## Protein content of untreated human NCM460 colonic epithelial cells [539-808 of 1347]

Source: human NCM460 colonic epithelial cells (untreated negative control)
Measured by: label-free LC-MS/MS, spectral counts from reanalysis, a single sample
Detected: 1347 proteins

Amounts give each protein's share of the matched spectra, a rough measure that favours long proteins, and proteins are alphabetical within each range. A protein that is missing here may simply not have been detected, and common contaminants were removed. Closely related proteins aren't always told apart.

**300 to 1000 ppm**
sn-1-specific diacylglycerol lipase ABHD11 (ABHD11)
Actin-binding LIM protein 1 (ABLIM1)
Medium-chain specific acyl-CoA dehydrogenase, mitochondrial (ACADM)
Long-chain-fatty-acid--CoA ligase 1 (ACSL1)
Fatty acid CoA ligase Acsl3 (ACSL3)
Actin-like protein 6A (ACTL6A)
AH receptor-interacting protein (AIP)
A-kinase anchor protein 1, mitochondrial (AKAP1)
Aldo-keto reductase family 1 member A1 (AKR1A1)
Aldehyde dehydrogenase family 16 member A1 (ALDH16A1)
Aldehyde dehydrogenase family 3 member A2 (ALDH3A2)
THO complex subunit 4 (ALYREF)
Annexin A1 (ANXA1)
AP-2 complex subunit alpha-1 (AP2A1)
Adipocyte plasma membrane-associated protein (APMAP)
Rho GDP-dissociation inhibitor 1 (ARHGDIA)
Actin-related protein 2/3 complex subunit 1B (ARPC1B)
Probable bifunctional dTTP/UTP pyrophosphatase/methyltransferase protein (ASMTL)
ATP synthase F(1) complex subunit gamma, mitochondrial (ATP5F1C)
Complement component 1 Q subcomponent-binding protein, mitochondrial (C1QBP)
Caprin-1 (CAPRIN1)
Chromobox protein homolog 1 (CBX1)
Cyclin-dependent kinase 1 (CDK1)
Cingulin (CGN)
ATP-dependent clpX-like chaperone, mitochondrial (CLPX)
Clustered mitochondria protein homolog (CLUH)
CCHC-type zinc finger nucleic acid binding protein (CNBP)
Cytosolic non-specific dipeptidase (CNDP2)
Calponin-2 (CNN2)
CCR4-NOT transcription complex subunit 1 (CNOT1)
Coatomer subunit epsilon (COPE)
Coronin-1B (CORO1B)
Cytochrome c oxidase subunit 5A, mitochondrial (COX5A)
Cytochrome c oxidase subunit 5B, mitochondrial (COX5B)
Copine-3 (CPNE3)
Citrate synthase, mitochondrial (CS)
Cleavage stimulation factor subunit 2 (CSTF2)
Cytochrome b5 type B (CYB5B)
DAZ-associated protein 1 (DAZAP1)
Acyl-CoA-binding protein (DBI)
Dynactin subunit 1 (DCTN1)
N(G),N(G)-dimethylarginine dimethylaminohydrolase 1 (DDAH1)
ATP-dependent RNA helicase DDX19A (DDX19A)
2,4-dienoyl-CoA reductase [(3E)-enoyl-CoA-producing], mitochondrial (DECR1)
Density-regulated protein (DENR)
DNA fragmentation factor subunit alpha (DFFA)
Elongation factor 1-beta (EEF1B2)
Eukaryotic translation initiation factor 2 subunit 1 (EIF2S1)
Eukaryotic translation initiation factor 3 subunit I (EIF3I)
Eukaryotic translation initiation factor 4B (EIF4B)
Eukaryotic translation initiation factor 4H (EIF4H)
Eukaryotic translation initiation factor 6 (EIF6)
ELAV-like protein 1 (ELAVL1)
Elongin-C (ELOC)
Epidermal growth factor receptor substrate 15-like 1 (EPS15L1)
S-formylglutathione hydrolase (ESD)
Extended synaptotagmin-1 (ESYT1)
Eukaryotic peptide chain release factor subunit 1 (ETF1)
Persulfide dioxygenase ETHE1, mitochondrial (ETHE1)
Phenylalanine--tRNA ligase alpha subunit (FARSA)
Fumarate hydratase, mitochondrial (FH)
Flotillin-1 (FLOT1)
GDP-L-fucose synthase (GFUS)
Gamma-glutamylcyclotransferase (GGCT)
Glyoxalase domain-containing protein 4 (GLOD4)
GDP-mannose 4,6 dehydratase (GMDS)
Guanine nucleotide-binding protein G(I)/G(S)/G(T) subunit beta-1 (GNB1)
Guanine nucleotide-binding protein-like 3 (GNL3)
Glycerol-3-phosphate dehydrogenase, mitochondrial (GPD2)
GrpE protein homolog 1, mitochondrial (GRPEL1)
Glutathione S-transferase kappa 1 (GSTK1)
General transcription factor IIF subunit 2 (GTF2F2)
Histone H2A type 1-B/E (H2AC4)
Histone H4 (H4C1)
Heme-binding protein 2 (HEBP2)
Protein HGH1 homolog (HGH1)
3-hydroxyisobutyrate dehydrogenase, mitochondrial (HIBADH)
Hexokinase-2 (HK2)
High mobility group protein HMG-I/HMG-Y (HMGA1)
High mobility group protein B2 (HMGB2)
High mobility group protein B3 (HMGB3)
Heme oxygenase 2 (HMOX2)
Heterogeneous nuclear ribonucleoprotein H3 (HNRNPH3)
Heterogeneous nuclear ribonucleoprotein R (HNRNPR)
Hydroxysteroid dehydrogenase-like protein 2 (HSDL2)
Heat shock protein beta-1 (HSPB1)
Hsp70-binding protein 1 (HSPBP1)
Isocitrate dehydrogenase [NADP], mitochondrial (IDH2)
Isocitrate dehydrogenase [NAD] subunit alpha, mitochondrial (IDH3A)
Insulin-like growth factor 2 mRNA-binding protein 2 (IGF2BP2)
Importin-4 (IPO4)
Jupiter microtubule associated homolog 2 (JPT2)
Lysine-specific demethylase 3B (KDM3B)
Kinesin light chain 1 (KLC1)
Importin subunit alpha-1 (KPNA2)
Ladinin-1 (LAD1)
Galectin-4 (LGALS4)
Vesicular integral-membrane protein VIP36 (LMAN2)
Lipoma-preferred partner (LPP)
Leucine-rich repeat-containing protein 47 (LRRC47)
Leucine-rich repeat-containing protein 59 (LRRC59)
Lipolysis-stimulated lipoprotein receptor (LSR)
Myristoylated alanine-rich C-kinase substrate (MARCKS)
MARCKS-related protein (MARCKSL1)
Methionine--tRNA ligase, cytoplasmic (MARS1)
Methionine adenosyltransferase 2 subunit beta (MAT2B)
DNA replication licensing factor MCM5 (MCM5)
Transport and Golgi organization protein 1 homolog (MIA3)
Mitotic interactor and substrate of PLK1 (MISP)
Malectin (MLEC)
Double-strand break repair protein MRE11 (MRE11)
Protein LYRIC (MTDH)
Myosin-10 (MYH10)
Unconventional myosin-Ib (MYO1B)
N-alpha-acetyltransferase 10 (NAA10)
NAD kinase 2, mitochondrial (NADK2)
Nicotinamide phosphoribosyltransferase (NAMPT)
N-acetylneuraminate-9-phosphate synthase (NANS)
Nucleosome assembly protein 1-like 1 (NAP1L1)
Nuclear autoantigenic sperm protein (NASP)
Condensin complex subunit 2 (NCAPH)
BOS complex subunit NCLN (NCLN)
Na(+)/H(+) exchange regulatory cofactor NHE-RF1 (NHERF1)
Neurolysin, mitochondrial (NLN)
Nitric oxide synthase-interacting protein (NOSIP)
NPC intracellular cholesterol transporter 2 (NPC2)
NSFL1 cofactor p47 (NSFL1C)
Nuclear ubiquitous casein and cyclin-dependent kinase substrate 1 (NUCKS1)
NudC domain-containing protein 2 (NUDCD2)
ADP-sugar pyrophosphatase (NUDT5)
Nuclear pore complex protein Nup153 (NUP153)
Nuclear pore complex protein Nup155 (NUP155)
Nucleoporin NUP35 (NUP35)
Obg-like ATPase 1 (OLA1)
Polyadenylate-binding protein 4 (PABPC4)
Platelet-activating factor acetylhydrolase IB subunit beta (PAFAH1B1)
Serine/threonine-protein kinase PAK 2 (PAK2)
Parkinson disease protein 7 (PARK7)
PRKC apoptosis WT1 regulator protein (PAWR)
Pyruvate dehydrogenase E1 component subunit beta, mitochondrial (PDHB)
PDZ and LIM domain protein 5 (PDLIM5)
Pyridoxal-dependent decarboxylase domain-containing protein 1 (PDXDC1)
Plakophilin-2 (PKP2)
Mitochondrial-processing peptidase subunit beta (PMPCB)
Bifunctional polynucleotide phosphatase/kinase (PNKP)
Purine nucleoside phosphorylase (PNP)
DNA polymerase delta catalytic subunit (POLD1)
Polymerase delta-interacting protein 3 (POLDIP3)
DNA-directed RNA polymerases I and III subunit RPAC1 (POLR1C)
Protein phosphatase methylesterase 1 (PPME1)
Protein phosphatase 1 regulatory subunit 12A (PPP1R12A)
Serine/threonine-protein phosphatase 2A catalytic subunit alpha isoform (PPP2CA)
Thioredoxin-dependent peroxide reductase, mitochondrial (PRDX3)
Peroxiredoxin-5, mitochondrial (PRDX5)
Peroxiredoxin-6 (PRDX6)
cAMP-dependent protein kinase type II-alpha regulatory subunit (PRKAR2A)
U4/U6 small nuclear ribonucleoprotein Prp4 (PRPF4)
Protein PRRC2A (PRRC2A)
Protein PRRC2C (PRRC2C)
Proteasome subunit alpha type-1 (PSMA1)
Proteasome subunit alpha type-5 (PSMA5)
26S proteasome regulatory subunit 4 (PSMC1)
26S proteasome non-ATPase regulatory subunit 11 (PSMD11)
26S proteasome non-ATPase regulatory subunit 9 (PSMD9)
Proteasome activator complex subunit 3 (PSME3)
Poly(U)-binding-splicing factor PUF60 (PUF60)
Ras-related protein Rab-2A (RAB2A)
Ras-related protein Rab-5C (RAB5C)
Ras-related protein Rab-7a (RAB7A)
Ras-related C3 botulinum toxin substrate 1 (RAC1)
Double-strand-break repair protein rad21 homolog (RAD21)
RNA-binding protein Raly (RALY)
Ran-specific GTPase-activating protein (RANBP1)
RNA-binding protein 14 (RBM14)
RNA-binding protein 27 (RBM27)
RNA-binding protein 33 (RBM33)
RNA-binding protein 4B (RBM4B)
RNA-binding protein 8A (RBM8A)
ATP-dependent DNA helicase Q1 (RECQL)
Transforming protein RhoA (RHOA)
E3 ubiquitin-protein ligase BRE1B (RNF40)
Large ribosomal subunit protein uL1 (RPL10A)
Large ribosomal subunit protein uL14 (RPL23)
Large ribosomal subunit protein uL3 (RPL3)
Large ribosomal subunit protein uL4 (RPL4)
Dolichyl-diphosphooligosaccharide--protein glycosyltransferase subunit 2 (RPN2)
Small ribosomal subunit protein uS11 (RPS14)
Small ribosomal subunit protein eS1 (RPS3A)
Small ribosomal subunit protein uS7 (RPS5)
Small ribosomal subunit protein eS8 (RPS8)
Small ribosomal subunit protein uS2 (RPSA)
Reticulon-4 (RTN4)
RUN and FYVE domain-containing protein 1 (RUFY1)
Protein S100-A11 (S100A11)
Protein S100-A4 (S100A4)
Scaffold attachment factor B1 (SAFB)
Serine--tRNA ligase, mitochondrial (SARS2)
Sec1 family domain-containing protein 1 (SCFD1)
45 kDa calcium-binding protein (SDF4)
Protein transport protein Sec16A (SEC16A)
Methanethiol oxidase (SELENBP1)
Septin-2 (SEPTIN2)
SERPINE1 mRNA-binding protein 1 (SERBP1)
Serpin B6 (SERPINB6)
Serpin H1 (SERPINH1)
Splicing factor 1 (SF1)
Sideroflexin-1 (SFXN1)
SH3 domain-containing kinase-binding protein 1 (SH3KBP1)
Serine hydroxymethyltransferase, cytosolic (SHMT1)
S-phase kinase-associated protein 1 (SKP1)
Neutral amino acid transporter B(0) (SLC1A5)
Electrogenic aspartate/glutamate antiporter SLC25A13, mitochondrial (SLC25A13)
Solute carrier family 2, facilitated glucose transporter member 1 (SLC2A1)
Amino acid transporter heavy chain SLC3A2 (SLC3A2)
SAFB-like transcription modulator (SLTM)
SWI/SNF complex subunit SMARCC2 (SMARCC2)
WD40 repeat-containing protein SMU1 (SMU1)
Small nuclear ribonucleoprotein Sm D2 (SNRPD2)
Small nuclear ribonucleoprotein F (SNRPF)
NHP2-like protein 1 (SNU13)
Sorbitol dehydrogenase (SORD)
Sequestosome-1 (SQSTM1)
Spermidine synthase (SRM)
Signal recognition particle receptor subunit beta (SRPRB)
Serine/arginine-rich splicing factor 11 (SRSF11)
Serine/arginine-rich splicing factor 6 (SRSF6)
Serine/arginine-rich splicing factor 7 (SRSF7)
Serine/arginine-rich splicing factor 9 (SRSF9)
Single-stranded DNA-binding protein, mitochondrial (SSBP1)
Serine/threonine-protein kinase 26 (STK26)
Stathmin (STMN1)
Syntaxin-7 (STX7)
Activated RNA polymerase II transcriptional coactivator p15 (SUB1)
Succinate--CoA ligase [ADP/GDP-forming] subunit alpha, mitochondrial (SUCLG1)
Symplekin (SYMPK)
Tubulin-specific chaperone A (TBCA)
Tubulin-folding cofactor B (TBCB)
F-box-like/WD repeat-containing protein TBL1XR1 (TBL1XR1)
Transducin beta-like protein 3 (TBL3)
Transcription factor A, mitochondrial (TFAM)
Thimet oligopeptidase (THOP1)
Transmembrane emp24 domain-containing protein 10 (TMED10)
Tropomodulin-3 (TMOD3)
Mitochondrial import receptor subunit TOM40 homolog (TOMM40)
Torsin-1A-interacting protein 1 (TOR1AIP1)
TP53-binding protein 1 (TP53BP1)
Tropomyosin alpha-3 chain (TPM3)
Pseudouridylate synthase TRUB1 (TRUB1)
Thiosulfate sulfurtransferase (TST)
Tetratricopeptide repeat protein 1 (TTC1)
Tubulin beta chain (TUBB)
Thioredoxin (TXN)
Thioredoxin domain-containing protein 5 (TXNDC5)
Splicing factor U2AF 35 kDa subunit (U2AF1)
Ubiquitin-like modifier-activating enzyme 6 (UBA6)
NEDD8-conjugating enzyme Ubc12 (UBE2M)
Ubiquitin-conjugating enzyme E2 variant 1 (UBE2V1)
UTP--glucose-1-phosphate uridylyltransferase (UGP2)
Ubiquitin carboxyl-terminal hydrolase 7 (USP7)
Vesicle-associated membrane protein-associated protein B/C (VAPB)
Non-selective voltage-gated ion channel VDAC2 (VDAC2)
Tryptophan--tRNA ligase, cytoplasmic (WARS1)
WW domain-binding protein 11 (WBP11)
WD repeat-containing protein 5 (WDR5)
5'-3' exoribonuclease 2 (XRN2)
14-3-3 protein eta (YWHAH)
Zinc finger CCCH domain-containing protein 14 (ZC3H14)
BUB3-interacting and GLEBS motif-containing protein ZNF207 (ZNF207)
DBIRD complex subunit ZNF326 (ZNF326)
Zinc finger protein ZPR1 (ZPR1)